**Streptomyces coelicolor Hydrolase TatD (SCO3239)**

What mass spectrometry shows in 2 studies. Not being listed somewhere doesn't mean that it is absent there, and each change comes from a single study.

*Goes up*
strain 2H1I vs wild type [Streptomyces coelicolor colonies grown on SFM agar]: quantified only in 2H1I (n=3)
strain 8H1B vs wild type [Streptomyces coelicolor colonies grown on SFM agar]: quantified only in 8H1B (n=3)
strain 9H1A vs wild type [Streptomyces coelicolor colonies grown on SFM agar]: quantified only in 9H1A (n=3)
strain 9H1B vs wild type [Streptomyces coelicolor colonies grown on SFM agar]: quantified only in 9H1B (n=3)

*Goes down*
M1152 vs M145 at 33 h after inoculation [mycelium of Streptomyces coelicolor M1152 from batch fermentations vs mycelium of Streptomyces coelicolor M145 from batch fermentations]: 5.1× (n=3)